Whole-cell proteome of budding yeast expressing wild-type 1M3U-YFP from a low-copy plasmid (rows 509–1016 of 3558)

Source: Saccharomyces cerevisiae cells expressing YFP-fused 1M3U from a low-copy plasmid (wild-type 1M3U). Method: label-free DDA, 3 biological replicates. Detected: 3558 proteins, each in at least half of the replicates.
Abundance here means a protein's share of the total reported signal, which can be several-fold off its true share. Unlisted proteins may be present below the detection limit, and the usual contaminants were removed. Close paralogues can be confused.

gene	amount (%)
URA5	0.036
IDI1	0.036
POB3	0.036
PST2	0.035
QRI1	0.035
ARO2	0.035
PYP1	0.035
HAS1	0.035
EMW1	0.035
TOM1	0.035
TPA1	0.035
FAA4	0.035
CAR1	0.035
NDE1	0.035
NUP133	0.035
SEC63	0.034
KTR1	0.034
AHA1	0.034
TUB1	0.034
NOP2	0.034
FSH1	0.034
RPS28B	0.034
SEC4	0.034
EGD1	0.034
RFA1	0.034
HEM15	0.034
RTN1	0.033
CKA2	0.033
GCS1	0.033
FKS1	0.033
SHB17	0.033
TIM44	0.033
GET4	0.033
THI21	0.033
GCD6	0.033
BEM2	0.033
ARG5,6	0.033
PFY1	0.033
TUF1	0.033
NUG1	0.033
VIP1	0.033
PRS5	0.033
ADH6	0.033
YMR315W	0.033
RPL8A	0.033
URA6	0.033
RPL15A	0.033
ENP1	0.033
SSA4	0.033
YPT1	0.033
DNM1	0.032
NIF3	0.032
RDL1	0.032
ERG1	0.032
TPS2	0.032
IDH2	0.032
SRP54	0.032
TUP1	0.032
YER156C	0.032
NMA111	0.032
GLR1	0.032
YPT7	0.032
DEF1	0.032
ZPS1	0.032
ERG2	0.032
GLC7	0.032
ARP2	0.032
GDI1	0.032
UTP20	0.032
NUP159	0.031
NHP2	0.031
RPL4A	0.031
ERV25	0.031
RPL37A	0.031
RIB3	0.031
NUP2	0.031
YCP4	0.031
ARO7	0.031
GPD2	0.03
TIF35	0.03
GBP2	0.03
DBP3	0.03
ARC15	0.03
ARC35	0.03
PUP3	0.03
GRX2	0.03
ABP140	0.03
MTC1	0.03
YPT52	0.03
GSF2	0.03
YBL036C	0.03
VPS4	0.03
SLY1	0.03
RPS21B	0.03
RBG1	0.03
WBP1	0.029
LHP1	0.029
RPT4	0.029
VMA8	0.029
PUF6	0.029
CDC12	0.029
MCM5	0.029
TPS3	0.029
NUP192	0.029
CRP1	0.029
HCH1	0.029
RPN3	0.029
PDX1	0.029
SEY1	0.029
PRO1	0.029
DLD3	0.029
PYC2	0.029
CIC1	0.029
ERP1	0.029
STE23	0.029
YNL134C	0.029
ILV6	0.029
PRE6	0.029
ENT3	0.029
HTA1	0.028
EHT1	0.028
YAR1	0.028
PUT2	0.028
CCS1	0.028
MAP2	0.028
YRA1	0.028
ERG27	0.028
HEK2	0.028
DIS3	0.028
YNR021W	0.028
RPS21A	0.028
SEC61	0.028
RIA1	0.028
SEC28	0.028
SOD2	0.028
GPD1	0.028
UBP2	0.028
COX6	0.028
TIM50	0.028
TPD3	0.027
PRO3	0.027
TPM2	0.027
RPS10A	0.027
GEA2	0.027
CCP1	0.027
THO1	0.027
SYP1	0.027
CIT1	0.027
RPL31A	0.027
CHS5	0.027
VAC8	0.027
CDC53	0.027
ARO3	0.027
SEC17	0.027
SRO9	0.027
YSA1	0.027
URA4	0.027
FPR3	0.027
ACB1	0.027
PRE10	0.027
HAM1	0.027
RET2	0.026
CAP1	0.026
RSC8	0.026
MAS2	0.026
YKR018C	0.026
MRT4	0.026
SSE2	0.026
MDM38	0.026
RHO3	0.026
RVS167	0.026
RPL7B	0.026
MCM4	0.026
PEP1	0.026
CSR1	0.026
YFR016C	0.026
ERG26	0.026
TMA22	0.026
KEL1	0.026
HOM3	0.026
HMO1	0.026
MTR4	0.026
CBF5	0.025
MAE1	0.025
SLA1	0.025
IRC24	0.025
CDC28	0.025
PGA3	0.025
CYC8	0.025
PGM1	0.025
YGR054W	0.025
TCB2	0.025
TDH2	0.025
YKL033W-A	0.025
FSF1	0.025
PBI2	0.025
YPR127W	0.025
PCS60	0.025
GSY2	0.025
NFS1	0.024
ERG11	0.024
LHS1	0.024
NAN1	0.024
MCK1	0.024
LAP2	0.024
AMD1	0.024
MYO5	0.024
TRM3	0.024
CDC10	0.024
DOA1	0.024
VTI1	0.024
EMC2	0.024
SHS1	0.024
RRP3	0.024
TIF11	0.024
MAP1	0.024
SDS22	0.024
NTH1	0.024
MSC7	0.024
RIX7	0.024
TCB1	0.024
UBP6	0.024
TRM1	0.024
EMC1	0.023
CKI1	0.023
DCP2	0.023
RPE1	0.023
YBT1	0.023
NSP1	0.023
GDA1	0.023
CPS1	0.023
GTT1	0.023
NIT3	0.023
EFM5	0.023
PET10	0.023
MCR1	0.023
GIM4	0.023
NOG2	0.023
HGH1	0.023
SRP68	0.023
NUP60	0.023
BMH2	0.023
PUS7	0.023
TUM1	0.023
TIF4631	0.023
APE1	0.023
GGC1	0.023
ATP7	0.023
DPL1	0.023
HYR1	0.023
RIB4	0.023
NUP170	0.023
TOP2	0.023
PRE7	0.022
VMA10	0.022
RPL34B	0.022
CPR5	0.022
ECM33	0.022
SHE10	0.022
SKP1	0.022
ELP3	0.022
SRP40	0.022
KAP104	0.022
MTD1	0.022
ARI1	0.022
UGA1	0.022
NET1	0.022
GLO3	0.022
AFG2	0.022
RKI1	0.022
ACO2	0.022
SNF4	0.022
BFR2	0.022
NMD5	0.022
YMR196W	0.022
BCY1	0.022
PHO81	0.022
RPN8	0.022
HEM12	0.022
LYS4	0.022
RPO31	0.022
SHP1	0.022
LSG1	0.022
LYS21	0.022
SKI3	0.022
GPP2	0.021
MPP10	0.021
MCM3	0.021
MNN2	0.021
RPL33A	0.021
YME1	0.021
DBP9	0.021
PTC2	0.021
CIR1	0.021
CWH41	0.021
ADE4	0.021
PDX3	0.021
MRI1	0.021
ISW1	0.021
INP53	0.021
PRE8	0.021
NOG1	0.021
YNR034W-A	0.021
PCM1	0.021
SRP101	0.021
FMP52	0.021
HYP2	0.021
AIP1	0.021
UFD2	0.021
MKT1	0.021
TOM71	0.021
EUG1	0.02
MET22	0.02
PPT1	0.02
MCA1	0.02
PAN6	0.02
BLM10	0.02
HPT1	0.02
OAC1	0.02
PTC7	0.02
DBP10	0.02
BRO1	0.02
FOL1	0.02
RKR1	0.02
GCD7	0.02
SVF1	0.02
UBC1	0.02
SPN1	0.02
TAF6	0.02
GCD1	0.02
SKI2	0.02
IMD4	0.02
MDM20	0.02
NOT5	0.02
STH1	0.02
FRA1	0.02
GGA2	0.02
YOL057W	0.02
LEU9	0.02
HEM1	0.02
APL5	0.02
YBR056W	0.02
BRE5	0.02
YTM1	0.02
CNS1	0.02
ERB1	0.02
PEX19	0.02
SAM4	0.02
MEX67	0.02
APD1	0.019
RDI1	0.019
APE4	0.019
ODC2	0.019
YPT6	0.019
ARO9	0.019
NAB3	0.019
ECM16	0.019
MCM6	0.019
SRP14	0.019
RPL21B	0.019
URA8	0.019
NOP4	0.019
PUP1	0.019
RAS2	0.019
YLR257W	0.019
SFH5	0.019
HFD1	0.019
RRB1	0.019
SSP120	0.019
GCV1	0.019
MDY2	0.019
TSR1	0.019
ROK1	0.019
YJL055W	0.019
CYM1	0.019
GLC3	0.019
NFU1	0.019
RPC19	0.019
POL5	0.019
ARL1	0.018
HMT1	0.018
NBR9	0.018
BNA1	0.018
NMT1	0.018
TAF5	0.018
AKL1	0.018
MET5	0.018
NOT3	0.018
RCK2	0.018
APL6	0.018
HIS5	0.018
AIM45	0.018
RFC2	0.018
NOP12	0.018
PHO8	0.018
DRS1	0.018
PRB1	0.018
RBG2	0.018
NOC2	0.018
CHD1	0.018
RPS26A	0.018
END3	0.018
RPN6	0.018
RPA49	0.018
PHO86	0.018
YKE2	0.018
KGD2	0.018
RFS1	0.018
ESS1	0.018
NOP13	0.018
GSH2	0.018
APL2	0.018
PRE3	0.018
QNS1	0.018
TRM82	0.018
MET7	0.017
TAF14	0.017
RAP1	0.017
YCR051W	0.017
TIF6	0.017
CHO2	0.017
SCW4	0.017
PDR5	0.017
SMI1	0.017
TRP4	0.017
RPL4B	0.017
DUG2	0.017
ERG5	0.017
HEM13	0.017
DCS1	0.017
MCM7	0.017
UTR4	0.017
LYS1	0.017
YMR178W	0.017
SDH1	0.017
CUE5	0.017
HRP1	0.017
SRM1	0.017
MCY1	0.017
MET13	0.017
RLP7	0.017
RIX1	0.017
ASF1	0.017
SUI1	0.017
YOR131C	0.017
RPL13B	0.017
LSM12	0.017
MRN1	0.017
ENP2	0.017
APN1	0.017
HTZ1	0.017
UTP9	0.017
YPR148C	0.017
TRA1	0.016
PPX1	0.016
SWI3	0.016
POM152	0.016
PRS1	0.016
PUS4	0.016
TMA17	0.016
ETT1	0.016
SEC72	0.016
MIC60	0.016
EMC5	0.016
GEA1	0.016
BMS1	0.016
GUT2	0.016
ALT1	0.016
TMA7	0.016
MAS1	0.016
HEM2	0.016
EMG1	0.016
GSP1	0.016
NPL6	0.016
SDA1	0.016
RTS1	0.016
RSC4	0.016
GPX2	0.016
YNL108C	0.016
LSM4	0.016
MRS6	0.016
CTR9	0.016
NUP145	0.016
RPN10	0.016
ATG27	0.016
TWF1	0.016
UBC13	0.016
IFA38	0.016
CAJ1	0.016
TMA64	0.016
CBC2	0.016
TOM22	0.015
SQT1	0.015
HHO1	0.015
CDC11	0.015
SSO2	0.015
BNA6	0.015
NUP82	0.015
URB2	0.015
CNA1	0.015
PFD1	0.015
GIS2	0.015
RPD3	0.015
KAP122	0.015
NUP57	0.015
VPS21	0.015
OM45	0.015
SIN3	0.015